**Protein abundance in 24-hour Vibrio parahaemolyticus biofilms [1-388 of 1552]**

Vibrio parahaemolyticus forms surface-attached biofilms, communities of cells embedded in a self-produced matrix that tolerate antibiotics better than free-swimming cells. Biofilms of a penicillin- and cephalosporin-resistant seafood isolate were grown for 24 hours in multiwell plates and left untreated, serving as the control for treatment with the antibiotic albofungin. The harvested biofilm cells were lysed and measured as a whole.

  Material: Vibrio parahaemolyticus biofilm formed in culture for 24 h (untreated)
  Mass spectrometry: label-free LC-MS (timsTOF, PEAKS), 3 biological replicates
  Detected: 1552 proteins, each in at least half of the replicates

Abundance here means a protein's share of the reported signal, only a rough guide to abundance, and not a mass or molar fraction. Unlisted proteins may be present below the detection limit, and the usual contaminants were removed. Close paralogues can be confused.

1. pflB (formate C-acetyltransferase) — 3.6%
2. dnaK (molecular chaperone DnaK) — 3.5%
3. eno (phosphopyruvate hydratase) — 3.5%
4. groL (chaperonin GroEL) — 3.3%
5. adhE (bifunctional acetaldehyde-CoA/alcohol dehydrogenase) — 3.2%
6. gap (type I glyceraldehyde-3-phosphate dehydrogenase) — 2.7%
7. clpB (ATP-dependent chaperone ClpB) — 2.2%
8. tig (trigger factor) — 1.7%
9. NZ_MQUE01000002.1_prot_WP_077345660.1_18 (porin) — 1.6%
10. rpsA (30S ribosomal protein S1) — 1.6%
11. tuf (elongation factor Tu) — 1.5%
12. tsf (translation elongation factor Ts) — 1.3%
13. htpG (molecular chaperone HtpG) — 1.3%
14. rplB (50S ribosomal protein L2) — 1.3%
15. fusA (elongation factor G) — 1.2%
16. rpsE (30S ribosomal protein S5) — 1.2%
17. fbaA (class II fructose-bisphosphate aldolase) — 1.1%
18. atpA (F0F1 ATP synthase subunit alpha) — 0.98%
19. NZ_MQUE01000023.1_prot_WP_029806962.1_28 (OmpA family protein) — 0.94%
20. pykF (pyruvate kinase PykF) — 0.92%
21. rplE (50S ribosomal protein L5) — 0.92%
22. cysK (cysteine synthase A) — 0.91%
23. NZ_MQUE01000020.1_prot_WP_015312861.1_21 (OmpA family protein) — 0.89%
24. NZ_MQUE01000002.1_prot_WP_005482432.1_17 (phosphoglycerate kinase) — 0.87%
25. rplA (50S ribosomal protein L1) — 0.86%
26. rplF (50S ribosomal protein L6) — 0.85%
27. rplI (50S ribosomal protein L9) — 0.84%
28. rpsB (30S ribosomal protein S2) — 0.83%
29. rpoB (DNA-directed RNA polymerase subunit beta) — 0.79%
30. rpsC (30S ribosomal protein S3) — 0.76%
31. rpsG (30S ribosomal protein S7) — 0.74%
32. atpD (F0F1 ATP synthase subunit beta) — 0.7%
33. rpoC (DNA-directed RNA polymerase subunit beta') — 0.69%
34. NZ_MQUE01000023.1_prot_WP_005381738.1_30 (peroxiredoxin C) — 0.69%
35. rplK (50S ribosomal protein L11) — 0.68%
36. ptsI (phosphoenolpyruvate-protein phosphotransferase PtsI) — 0.68%
37. NZ_MQUE01000048.1_prot_WP_031843858.1_41 (GTP-binding protein) — 0.67%
38. rplM (50S ribosomal protein L13) — 0.66%
39. lysS (lysine--tRNA ligase) — 0.64%
40. aceE (pyruvate dehydrogenase (acetyl-transferring) homodimeric type) — 0.61%
41. pta (phosphate acetyltransferase) — 0.6%
42. rpsM (30S ribosomal protein S13) — 0.59%
43. aspA (aspartate ammonia-lyase) — 0.57%
44. rpsD (30S ribosomal protein S4) — 0.55%
45. rplN (50S ribosomal protein L14) — 0.54%
46. rplU (50S ribosomal protein L21) — 0.54%
47. sodB (superoxide dismutase) — 0.53%
48. rplP (50S ribosomal protein L16) — 0.52%
49. pgi (glucose-6-phosphate isomerase) — 0.51%
50. crr (PTS glucose transporter subunit IIA) — 0.5%
51. rplD (50S ribosomal protein L4) — 0.49%
52. NZ_MQUE01000020.1_prot_WP_005373989.1_22 (co-chaperone GroES) — 0.48%
53. rplV (50S ribosomal protein L22) — 0.47%
54. rplL (50S ribosomal protein L7/L12) — 0.47%
55. grcA (autonomous glycyl radical cofactor GrcA) — 0.46%
56. NZ_MQUE01000016.1_prot_WP_005462467.1_87 (Lpp/OprI family alanine-zipper lipoprotein) — 0.43%
57. rpsJ (30S ribosomal protein S10) — 0.42%
58. NZ_MQUE01000018.1_prot_WP_005381516.1_14 (co-chaperone GroES) — 0.42%
59. acpP (acyl carrier protein) — 0.42%
60. NZ_MQUE01000017.1_prot_WP_005461478.1_13 (acetate kinase) — 0.39%
61. aceF (pyruvate dehydrogenase complex dihydrolipoyllysine-residue acetyltransferase) — 0.39%
62. rplC (50S ribosomal protein L3) — 0.39%
63. hupA (DNA-binding protein HU-alpha) — 0.35%
64. guaA (glutamine-hydrolyzing GMP synthase) — 0.35%
65. NZ_MQUE01000020.1_prot_WP_005461991.1_24 (DNA starvation/stationary phase protection protein) — 0.35%
66. rplS (50S ribosomal protein L19) — 0.35%
67. guaB (IMP dehydrogenase) — 0.34%
68. alaS (alanine--tRNA ligase) — 0.34%
69. secA (preprotein translocase subunit SecA) — 0.33%
70. rpsS (30S ribosomal protein S19) — 0.33%
71. grpE (nucleotide exchange factor GrpE) — 0.33%
72. rpsI (30S ribosomal protein S9) — 0.32%
73. rpsR (30S ribosomal protein S18) — 0.32%
74. rplQ (50S ribosomal protein L17) — 0.32%
75. asnS (asparagine--tRNA ligase) — 0.31%
76. rpoA (DNA-directed RNA polymerase subunit alpha) — 0.3%
77. rpsF (30S ribosomal protein S6) — 0.3%
78. rpsH (30S ribosomal protein S8) — 0.29%
79. NZ_MQUE01000018.1_prot_WP_005460670.1_15 (adenylosuccinate synthase) — 0.28%
80. gpmM (2 3-bisphosphoglycerate-independent phosphoglycerate mutase) — 0.27%
81. gnd (decarboxylating NADP(+)-dependent phosphogluconate dehydrogenase) — 0.27%
82. tpiA (triose-phosphate isomerase) — 0.27%
83. focA (formate transporter FocA) — 0.27%
84. glyS (glycine--tRNA ligase subunit beta) — 0.27%
85. NZ_MQUE01000023.1_prot_WP_005460179.1_30 (IscS subfamily cysteine desulfurase) — 0.26%
86. ahpC (alkyl hydroperoxide reductase subunit C) — 0.25%
87. leuS (leucine--tRNA ligase) — 0.24%
88. NZ_MQUE01000017.1_prot_WP_005460110.1_14 (antibiotic biosynthesis monooxygenase) — 0.24%
89. lon (endopeptidase La) — 0.24%
90. pfkA (6-phosphofructokinase) — 0.24%
91. NZ_MQUE01000023.1_prot_WP_005459159.1_29 (MetQ/NlpA family lipoprotein) — 0.24%
92. rpmA (50S ribosomal protein L27) — 0.23%
93. vpoC (efflux RND transporter outer membrane protein VpoC) — 0.22%
94. ftsZ (cell division protein FtsZ) — 0.22%
95. recA (recombinase RecA) — 0.22%
96. rplX (50S ribosomal protein L24) — 0.22%
97. pnp (polyribonucleotide nucleotidyltransferase) — 0.22%
98. kdsA (3-deoxy-8-phosphooctulonate synthase) — 0.22%
99. ettA (energy-dependent translational throttle protein EttA) — 0.22%
100. NZ_MQUE01000002.1_prot_WP_005494215.1_19 (Na(+)-translocating NADH-quinone reductase subunit A) — 0.21%
101. NZ_MQUE01000032.1_prot_WP_005458680.1_38 (Hsp20 family protein) — 0.2%
102. ppc (phosphoenolpyruvate carboxylase) — 0.2%
103. frdA (fumarate reductase (quinol) flavoprotein subunit) — 0.2%
104. NZ_MQUE01000006.1_prot_WP_005478852.1_42 (valine--tRNA ligase) — 0.2%
105. thrS (threonine--tRNA ligase) — 0.19%
106. adk (adenylate kinase) — 0.19%
107. secB (protein-export chaperone SecB) — 0.18%
108. serS (serine--tRNA ligase) — 0.18%
109. crp (cAMP-activated global transcriptional regulator CRP) — 0.18%
110. NZ_MQUE01000002.1_prot_1743 (transketolase) — 0.18%
111. accC (acetyl-CoA carboxylase biotin carboxylase subunit) — 0.18%
112. infB (translation initiation factor IF-2) — 0.18%
113. rpmB (50S ribosomal protein L28) — 0.18%
114. NZ_MQUE01000032.1_prot_WP_005497521.1_38 (amino acid ABC transporter substrate-binding protein) — 0.17%
115. ileS (isoleucine--tRNA ligase) — 0.17%
116. NZ_MQUE01000003.1_prot_WP_020840437.1_33 (trans-2-enoyl-CoA reductase family protein) — 0.17%
117. rpmF (50S ribosomal protein L32) — 0.17%
118. rplO (50S ribosomal protein L15) — 0.17%
119. NZ_MQUE01000016.1_prot_WP_029806604.1_11 (YebC/PmpR family DNA-binding transcriptional regulator) — 0.16%
120. gltX (glutamate--tRNA ligase) — 0.16%
121. tal (transaldolase) — 0.16%
122. yghU (glutathione-dependent disulfide-bond oxidoreductase) — 0.16%
123. NZ_MQUE01000003.1_prot_WP_005495708.1_34 (peptidylprolyl isomerase) — 0.16%
124. atpF (F0F1 ATP synthase subunit B) — 0.15%
125. fabF (beta-ketoacyl-ACP synthase II) — 0.15%
126. nqrF (NADH:ubiquinone reductase (Na(+)-transporting) subunit F) — 0.15%
127. lpdA (dihydrolipoyl dehydrogenase) — 0.14%
128. NZ_MQUE01000023.1_prot_WP_005496171.1_28 (ribose-phosphate pyrophosphokinase) — 0.14%
129. hslU (HslU--HslV peptidase ATPase subunit) — 0.14%
130. NZ_MQUE01000002.1_prot_WP_005479053.1_20 (proline--tRNA ligase) — 0.14%
131. NZ_MQUE01000016.1_prot_WP_005478319.1_91 (glycine C-acetyltransferase) — 0.13%
132. nrdA (ribonucleoside-diphosphate reductase subunit alpha) — 0.13%
133. rplT (50S ribosomal protein L20) — 0.13%
134. NZ_MQUE01000020.1_prot_WP_005483382.1_25 (acetate/propionate family kinase) — 0.13%
135. NZ_MQUE01000002.1_prot_WP_005455581.1_17 (CTP synthase) — 0.13%
136. NZ_MQUE01000014.1_prot_WP_005496936.1_46 (FKBP-type peptidyl-prolyl cis-trans isomerase) — 0.13%
137. NZ_MQUE01000042.1_prot_WP_029804388.1_40 (trimethylamine-N-oxide reductase 2) — 0.13%
138. NZ_MQUE01000015.1_prot_WP_005498772.1_73 (iron-containing alcohol dehydrogenase) — 0.13%
139. NZ_MQUE01000014.1_prot_WP_005457169.1_57 (Do family serine endopeptidase) — 0.12%
140. argS (arginine--tRNA ligase) — 0.12%
141. dnaJ (molecular chaperone DnaJ) — 0.12%
142. rplY (50S ribosomal protein L25) — 0.12%
143. pyrH (UMP kinase) — 0.12%
144. glnS (glutamine--tRNA ligase) — 0.12%
145. rpsT (30S ribosomal protein S20) — 0.12%
146. dapD (2 3 4 5-tetrahydropyridine-2 6-dicarboxylate N-succinyltransferase) — 0.12%
147. nusA (transcription termination factor NusA) — 0.12%
148. deoC (deoxyribose-phosphate aldolase) — 0.12%
149. fabB (beta-ketoacyl-ACP synthase I) — 0.12%
150. cydA (cytochrome ubiquinol oxidase subunit I) — 0.12%
151. rpsK (30S ribosomal protein S11) — 0.11%
152. rho (transcription termination factor Rho) — 0.11%
153. ppiD (peptidylprolyl isomerase) — 0.11%
154. NZ_MQUE01000003.1_prot_WP_029806203.1_35 (DUF1887 family protein) — 0.11%
155. serA (phosphoglycerate dehydrogenase) — 0.11%
156. rne (ribonuclease E) — 0.11%
157. NZ_MQUE01000026.1_prot_WP_005481757.1_31 (lysine decarboxylase CadA) — 0.11%
158. calR (LysR family transcriptional regulator CalR) — 0.11%
159. aspS (aspartate--tRNA ligase) — 0.11%
160. upp (uracil phosphoribosyltransferase) — 0.11%
161. pheT (phenylalanine--tRNA ligase subunit beta) — 0.11%
162. yajC (preprotein translocase subunit YajC) — 0.1%
163. NZ_MQUE01000023.1_prot_WP_005479594.1_29 (serine hydroxymethyltransferase) — 0.1%
164. metK (methionine adenosyltransferase) — 0.1%
165. cysS (cysteine--tRNA ligase) — 0.099%
166. fkpA (FKBP-type peptidyl-prolyl cis-trans isomerase) — 0.096%
167. pal (peptidoglycan-associated lipoprotein Pal) — 0.094%
168. NZ_MQUE01000003.1_prot_WP_005436894.1_37 (HPr family phosphocarrier protein) — 0.093%
169. arcA (two-component system response regulator ArcA) — 0.092%
170. pepN (aminopeptidase N) — 0.091%
171. rpoD (RNA polymerase sigma factor RpoD) — 0.09%
172. metG (methionine--tRNA ligase) — 0.089%
173. iscU (Fe-S cluster assembly scaffold IscU) — 0.088%
174. ptsG (PTS glucose transporter subunit IIBC) — 0.087%
175. NZ_MQUE01000017.1_prot_WP_005494578.1_13 (ROK family protein) — 0.085%
176. atpG (F0F1 ATP synthase subunit gamma) — 0.085%
177. yegQ (tRNA 5-hydroxyuridine modification protein YegQ) — 0.084%
178. NZ_MQUE01000014.1_prot_WP_029803670.1_41 (nucleotide sugar dehydrogenase) — 0.083%
179. rfaD (ADP-glyceromanno-heptose 6-epimerase) — 0.082%
180. frr (ribosome recycling factor) — 0.081%
181. NZ_MQUE01000003.1_prot_WP_005460020.1_34 (DNA-binding protein H-NS) — 0.081%
182. NZ_MQUE01000023.1_prot_WP_005496257.1_29 (glutamate-5-semialdehyde dehydrogenase) — 0.08%
183. infA (translation initiation factor IF-1) — 0.08%
184. NZ_MQUE01000003.1_prot_WP_005459590.1_33 (hypothetical protein) — 0.08%
185. NZ_MQUE01000006.1_prot_WP_005381144.1_42 (rod shape-determining protein) — 0.078%
186. greA (transcription elongation factor GreA) — 0.076%
187. slyD (peptidylprolyl isomerase) — 0.075%
188. cysN (sulfate adenylyltransferase subunit CysN) — 0.074%
189. accA (acetyl-CoA carboxylase carboxyl transferase subunit alpha) — 0.073%
190. NZ_MQUE01000014.1_prot_WP_005454686.1_49 (universal stress protein) — 0.072%
191. ffh (signal recognition particle protein) — 0.072%
192. gshB (glutathione synthase) — 0.072%
193. purB (adenylosuccinate lyase) — 0.071%
194. prlC (oligopeptidase A) — 0.071%
195. nusG (transcription termination/antitermination protein NusG) — 0.071%
196. rplJ (50S ribosomal protein L10) — 0.071%
197. rimK (30S ribosomal protein S6--L-glutamate ligase) — 0.07%
198. glnA (glutamate--ammonia ligase) — 0.07%
199. gyrA (DNA gyrase subunit A) — 0.069%
200. cysI (assimilatory sulfite reductase (NADPH) hemoprotein subunit) — 0.069%
201. ahpF (alkyl hydroperoxide reductase subunit F) — 0.069%
202. efp (elongation factor P) — 0.068%
203. clpX (ATP-dependent protease ATP-binding subunit ClpX) — 0.068%
204. hflK (FtsH protease activity modulator HflK) — 0.067%
205. tyrS (tyrosine--tRNA ligase) — 0.067%
206. glmU (bifunctional UDP-N-acetylglucosamine diphosphorylase/glucosamine-1-phosphate N-acetyltransferase GlmU) — 0.067%
207. NZ_MQUE01000020.1_prot_WP_025547263.1_25 (DEAD/DEAH box helicase) — 0.066%
208. NZ_MQUE01000003.1_prot_WP_077345696.1_36 (HU family DNA-binding protein) — 0.066%
209. glyQ (glycine--tRNA ligase subunit alpha) — 0.065%
210. prfB (peptide chain release factor 2) — 0.065%
211. gyrB (DNA topoisomerase (ATP-hydrolyzing) subunit B) — 0.064%
212. ftsY (signal recognition particle-docking protein FtsY) — 0.064%
213. glmS (glutamine--fructose-6-phosphate transaminase (isomerizing)) — 0.064%
214. fldA (flavodoxin FldA) — 0.064%
215. NZ_MQUE01000007.1_prot_WP_029806004.1_44 (RNA-binding transcriptional accessory protein) — 0.063%
216. bioD (dethiobiotin synthase) — 0.062%
217. sspA (stringent starvation protein A) — 0.062%
218. NZ_MQUE01000044.1_prot_WP_005482430.1_41 (oxidative damage protection protein) — 0.061%
219. rnr (ribonuclease R) — 0.061%
220. purL (phosphoribosylformylglycinamidine synthase) — 0.061%
221. nusB (transcription antitermination factor NusB) — 0.061%
222. deoD (purine-nucleoside phosphorylase) — 0.06%
223. NZ_MQUE01000044.1_prot_WP_237772168.1_41 (thiamine pyrophosphate-dependent enzyme) — 0.059%
224. ftsH (ATP-dependent zinc metalloprotease FtsH) — 0.058%
225. raiA (ribosome-associated translation inhibitor RaiA) — 0.058%
226. NZ_MQUE01000028.1_prot_WP_025527117.1_31 (aminopeptidase P family protein) — 0.058%
227. hemB (porphobilinogen synthase) — 0.057%
228. mukB (chromosome partition protein MukB) — 0.057%
229. NZ_MQUE01000020.1_prot_WP_005375625.1_24 (cold-shock protein) — 0.057%
230. NZ_MQUE01000015.1_prot_WP_005479407.1_80 (response regulator transcription factor) — 0.056%
231. NZ_MQUE01000006.1_prot_WP_005466625.1_42 (single-stranded DNA-binding protein) — 0.056%
232. fabR (HTH-type transcriptional repressor FabR) — 0.056%
233. lipA (lipoyl synthase) — 0.055%
234. zapB (cell division protein ZapB) — 0.055%
235. NZ_MQUE01000003.1_prot_WP_005459605.1_33 (GrxA family glutaredoxin) — 0.055%
236. vmeC (multidrug efflux RND transporter periplasmic adaptor subunit VmeC) — 0.055%
237. NZ_MQUE01000008.1_prot_WP_005438733.1_45 (chemotaxis protein CheW) — 0.055%
238. NZ_MQUE01000015.1_prot_WP_029805637.1_80 (Re/Si-specific NAD(P)(+) transhydrogenase subunit alpha) — 0.055%
239. NZ_MQUE01000004.1_prot_WP_029846292.1_40 (assimilatory sulfite reductase (NADPH) flavoprotein subunit) — 0.054%
240. NZ_MQUE01000007.1_prot_WP_029803641.1_44 (SLBB domain-containing protein) — 0.053%
241. NZ_MQUE01000002.1_prot_WP_005457759.1_20 (Dyp-type peroxidase) — 0.053%
242. fabG (3-oxoacyl-ACP reductase FabG) — 0.053%
243. NZ_MQUE01000015.1_prot_WP_005455388.1_76 (alkylphosphonate utilization protein) — 0.053%
244. NZ_MQUE01000003.1_prot_WP_005456272.1_35 (NAD(P)/FAD-dependent oxidoreductase) — 0.053%
245. NZ_MQUE01000017.1_prot_WP_029806908.1_13 (AsmA family protein) — 0.053%
246. NZ_MQUE01000003.1_prot_WP_005486896.1_33 (META domain-containing protein) — 0.053%
247. dksA (RNA polymerase-binding protein DksA) — 0.052%
248. map (type I methionyl aminopeptidase) — 0.052%
249. atpH (F0F1 ATP synthase subunit delta) — 0.051%
250. cysD (sulfate adenylyltransferase subunit CysD) — 0.05%
251. moaB (molybdenum cofactor biosynthesis protein B) — 0.05%
252. gspD (type II secretion system secretin GspD) — 0.049%
253. infC (translation initiation factor IF-3) — 0.049%
254. lepA (translation elongation factor 4) — 0.048%
255. rnb (exoribonuclease II) — 0.048%
256. NZ_MQUE01000023.1_prot_WP_005488796.1_29 (serine hydrolase) — 0.048%
257. pepA (leucyl aminopeptidase) — 0.047%
258. panC (pantoate--beta-alanine ligase) — 0.046%
259. suhB (inositol-1-monophosphatase) — 0.046%
260. NZ_MQUE01000016.1_prot_WP_017447262.1_89 (methyl-accepting chemotaxis protein) — 0.046%
261. hisS (histidine--tRNA ligase) — 0.046%
262. NZ_MQUE01000002.1_prot_WP_005456526.1_19 (Na(+)-translocating NADH-quinone reductase subunit C) — 0.046%
263. yidC (membrane protein insertase YidC) — 0.046%
264. der (ribosome biogenesis GTPase Der) — 0.046%
265. NZ_MQUE01000001.1_prot_WP_005453907.1_12 (extracellular solute-binding protein) — 0.046%
266. NZ_MQUE01000017.1_prot_WP_029806141.1_12 (pyridoxal phosphate-dependent class III aminotransferase) — 0.046%
267. hinT (purine nucleoside phosphoramidase) — 0.045%
268. hslO (Hsp33 family molecular chaperone HslO) — 0.045%
269. NZ_MQUE01000019.1_prot_WP_017447360.1_16 (YceH family protein) — 0.045%
270. menB (1 4-dihydroxy-2-naphthoyl-CoA synthase) — 0.045%
271. trxB (thioredoxin-disulfide reductase) — 0.044%
272. clpA (ATP-dependent Clp protease ATP-binding subunit ClpA) — 0.043%
273. atpC (F0F1 ATP synthase subunit epsilon) — 0.043%
274. hpt (hypoxanthine phosphoribosyltransferase) — 0.043%
275. NZ_MQUE01000019.1_prot_WP_005453573.1_16 (DUF496 family protein) — 0.043%
276. parC (DNA topoisomerase IV subunit A) — 0.043%
277. typA (translational GTPase TypA) — 0.043%
278. pgm (phosphoglucomutase (alpha-D-glucose-1 6-bisphosphate-dependent)) — 0.042%
279. topA (type I DNA topoisomerase) — 0.042%
280. zwf (glucose-6-phosphate dehydrogenase) — 0.042%
281. NZ_MQUE01000020.1_prot_WP_005459713.1_23 (hypothetical protein) — 0.042%
282. NZ_MQUE01000003.1_prot_WP_025503108.1_35 (NADP-dependent isocitrate dehydrogenase) — 0.041%
283. seqA (replication initiation negative regulator SeqA) — 0.041%
284. galU (UTP--glucose-1-phosphate uridylyltransferase GalU) — 0.041%
285. hscA (Fe-S protein assembly chaperone HscA) — 0.041%
286. nrdD (anaerobic ribonucleoside-triphosphate reductase) — 0.041%
287. NZ_MQUE01000030.1_prot_WP_029845702.1_37 (oxidoreductase) — 0.041%
288. nrdB (ribonucleotide-diphosphate reductase subunit beta) — 0.04%
289. fdx (ISC system 2Fe-2S type ferredoxin) — 0.04%
290. NZ_MQUE01000018.1_prot_WP_005456956.1_14 (succinate dehydrogenase/fumarate reductase iron-sulfur subunit) — 0.04%
291. yeiP (elongation factor P-like protein YeiP) — 0.04%
292. NZ_MQUE01000008.1_prot_WP_025589071.1_45 (outer membrane protein transport protein) — 0.04%
293. NZ_MQUE01000024.1_prot_WP_021823429.1_31 (L-serine ammonia-lyase) — 0.04%
294. NZ_MQUE01000008.1_prot_WP_005457777.1_45 (chemotaxis protein CheA) — 0.04%
295. lpxD (UDP-3-O-(3-hydroxymyristoyl)glucosamine N-acyltransferase) — 0.04%
296. mnmA (tRNA 2-thiouridine(34) synthase MnmA) — 0.039%
297. NZ_MQUE01000015.1_prot_WP_029862553.1_83 (FdhF/YdeP family oxidoreductase) — 0.039%
298. NZ_MQUE01000017.1_prot_WP_005460082.1_14 (YbaB/EbfC family nucleoid-associated protein) — 0.039%
299. NZ_MQUE01000024.1_prot_WP_005458051.1_31 (aspartate/tyrosine/aromatic aminotransferase) — 0.039%
300. rplR (50S ribosomal protein L18) — 0.038%
301. add (adenosine deaminase) — 0.038%
302. prfC (peptide chain release factor 3) — 0.038%
303. NZ_MQUE01000017.1_prot_WP_020838767.1_12 (saccharopine dehydrogenase family protein) — 0.037%
304. NZ_MQUE01000001.1_prot_WP_005454971.1_52 (DUF2760 domain-containing protein) — 0.037%
305. nirB (nitrite reductase large subunit NirB) — 0.036%
306. NZ_MQUE01000003.1_prot_WP_005456280.1_35 (DUF3360 family protein) — 0.035%
307. NZ_MQUE01000017.1_prot_WP_005490641.1_13 (ketoacyl-ACP synthase III) — 0.035%
308. NZ_MQUE01000001.1_prot_WP_021823328.1_51 (Hsp70 family protein) — 0.035%
309. nfuA (Fe-S biogenesis protein NfuA) — 0.035%
310. polA (DNA polymerase I) — 0.035%
311. tdh (L-threonine 3-dehydrogenase) — 0.035%
312. ubiE (bifunctional demethylmenaquinone methyltransferase/2-methoxy-6-polyprenyl-1 4-benzoquinol methylase UbiE) — 0.034%
313. hflC (protease modulator HflC) — 0.034%
314. ispG (flavodoxin-dependent (E)-4-hydroxy-3-methylbut-2-enyl-diphosphate synthase) — 0.034%
315. ribE (6 7-dimethyl-8-ribityllumazine synthase) — 0.034%
316. pyrD (quinone-dependent dihydroorotate dehydrogenase) — 0.034%
317. sucC (ADP-forming succinate--CoA ligase subunit beta) — 0.034%
318. NZ_MQUE01000003.1_prot_WP_005462364.1_34 (manganese-dependent inorganic pyrophosphatase) — 0.033%
319. proQ (RNA chaperone ProQ) — 0.033%
320. hldE (bifunctional D-glycero-beta-D-manno-heptose-7-phosphate kinase/D-glycero-beta-D-manno-heptose 1-phosphate adenylyltransferase HldE) — 0.033%
321. NZ_MQUE01000002.1_prot_WP_029806660.1_19 (phosphopentomutase) — 0.033%
322. ychF (redox-regulated ATPase YchF) — 0.033%
323. NZ_MQUE01000020.1_prot_WP_005464165.1_22 (MipA/OmpV family protein) — 0.033%
324. odhB (2-oxoglutarate dehydrogenase complex dihydrolipoyllysine-residue succinyltransferase) — 0.032%
325. carB (carbamoyl-phosphate synthase large subunit) — 0.031%
326. NZ_MQUE01000023.1_prot_WP_005455994.1_29 (DUF3332 domain-containing protein) — 0.031%
327. gcvP (aminomethyl-transferring glycine dehydrogenase) — 0.03%
328. nadE (ammonia-dependent NAD(+) synthetase) — 0.03%
329. NZ_MQUE01000004.1_prot_WP_005465132.1_40 (malate dehydrogenase) — 0.03%
330. bolA (transcriptional regulator BolA) — 0.03%
331. purD (phosphoribosylamine--glycine ligase) — 0.03%
332. NZ_MQUE01000004.1_prot_WP_021823290.1_40 (phosphoadenylyl-sulfate reductase) — 0.03%
333. gorA (glutathione-disulfide reductase) — 0.029%
334. NZ_MQUE01000023.1_prot_WP_005483495.1_29 (PhoH family protein) — 0.029%
335. rpmC (50S ribosomal protein L29) — 0.029%
336. pdxY (pyridoxal kinase PdxY) — 0.029%
337. NZ_MQUE01000002.1_prot_WP_029805590.1_19 (YebG family protein) — 0.029%
338. NZ_MQUE01000004.1_prot_WP_005455859.1_40 (replicative DNA helicase) — 0.029%
339. rpsU (30S ribosomal protein S21) — 0.029%
340. purR (HTH-type transcriptional repressor PurR) — 0.029%
341. NZ_MQUE01000006.1_prot_WP_005455108.1_42 (RidA family protein) — 0.028%
342. NZ_MQUE01000017.1_prot_WP_029804651.1_14 (D-hexose-6-phosphate mutarotase) — 0.028%
343. NZ_MQUE01000017.1_prot_WP_005465083.1_12 (threonylcarbamoyl-AMP synthase) — 0.028%
344. miaA (tRNA (adenosine(37)-N6)-dimethylallyltransferase MiaA) — 0.028%
345. mnmE (tRNA uridine-5-carboxymethylaminomethyl(34) synthesis GTPase MnmE) — 0.028%
346. glnB (nitrogen regulatory protein P-II) — 0.028%
347. NZ_MQUE01000001.1_prot_WP_005477755.1_20 (DUF2750 domain-containing protein) — 0.028%
348. deoA (thymidine phosphorylase) — 0.027%
349. yaaA (peroxide stress protein YaaA) — 0.027%
350. NZ_MQUE01000016.1_prot_WP_005464927.1_11 (DUF413 domain-containing protein) — 0.027%
351. NZ_MQUE01000023.1_prot_WP_029806934.1_29 (aminoacyl-histidine dipeptidase) — 0.027%
352. pheS (phenylalanine--tRNA ligase subunit alpha) — 0.027%
353. NZ_MQUE01000001.1_prot_WP_021453162.1_20 (Cof-type HAD-IIB family hydrolase) — 0.027%
354. hemE (uroporphyrinogen decarboxylase) — 0.027%
355. accD (acetyl-CoA carboxylase carboxyltransferase subunit beta) — 0.027%
356. udp (uridine phosphorylase) — 0.027%
357. prfA (peptide chain release factor 1) — 0.026%
358. NZ_MQUE01000022.1_prot_2854 (transketolase) — 0.026%
359. NZ_MQUE01000020.1_prot_WP_217996151.1_20 (2-hydroxyacid dehydrogenase) — 0.026%
360. rpiA (ribose-5-phosphate isomerase RpiA) — 0.026%
361. dapA (4-hydroxy-tetrahydrodipicolinate synthase) — 0.025%
362. NZ_MQUE01000020.1_prot_WP_005488152.1_23 (YfcZ/YiiS family protein) — 0.025%
363. NZ_MQUE01000015.1_prot_WP_025589686.1_72 (porin family protein) — 0.025%
364. uvrA (excinuclease ABC subunit UvrA) — 0.025%
365. NZ_MQUE01000014.1_prot_WP_005457173.1_57 (DUF1043 family protein) — 0.025%
366. cyoA (ubiquinol oxidase subunit II) — 0.025%
367. hemL (glutamate-1-semialdehyde 2 1-aminomutase) — 0.025%
368. dapB (4-hydroxy-tetrahydrodipicolinate reductase) — 0.025%
369. galE (UDP-glucose 4-epimerase GalE) — 0.025%
370. gloA (lactoylglutathione lyase) — 0.025%
371. glmM (phosphoglucosamine mutase) — 0.025%
372. NZ_MQUE01000032.1_prot_WP_015297509.1_37 (threonylcarbamoyl-AMP synthase) — 0.024%
373. mtnN (5'-methylthioadenosine/S-adenosylhomocysteine nucleosidase) — 0.024%
374. rsmE (16S rRNA (uracil(1498)-N(3))-methyltransferase) — 0.024%
375. rhlB (ATP-dependent RNA helicase RhlB) — 0.023%
376. NZ_MQUE01000023.1_prot_WP_005460236.1_30 (YfgM family protein) — 0.023%
377. gpsA (NAD(P)H-dependent glycerol-3-phosphate dehydrogenase) — 0.023%
378. pmbA (metalloprotease PmbA) — 0.023%
379. rraA (ribonuclease E activity regulator RraA) — 0.023%
380. NZ_MQUE01000016.1_prot_WP_005374924.1_98 (oxygen-insensitive NAD(P)H-dependent nitroreductase NfsB) — 0.023%
381. mnmG (tRNA uridine-5-carboxymethylaminomethyl(34) synthesis enzyme MnmG) — 0.022%
382. NZ_MQUE01000007.1_prot_WP_005459779.1_43 (GNAT family N-acetyltransferase) — 0.022%
383. NZ_MQUE01000019.1_prot_WP_005463527.1_17 (OmpA family protein) — 0.022%
384. ftsA (cell division protein FtsA) — 0.022%
385. NZ_MQUE01000024.1_prot_WP_005490722.1_30 (hypothetical protein) — 0.022%
386. cmk ((d)CMP kinase) — 0.022%
387. pdxH (pyridoxamine 5'-phosphate oxidase) — 0.022%
388. bamA (outer membrane protein assembly factor BamA) — 0.022%

Formate C-acetyltransferase (pflB) and the bifunctional acetaldehyde-CoA/alcohol dehydrogenase (adhE) rank among the most abundant proteins, alongside chaperones, glycolytic enzymes and ribosomal proteins. These fermentative enzymes fit the oxygen limitation typical inside biofilms. By contrast, the pyruvate dehydrogenase subunit aceE ranks considerably lower.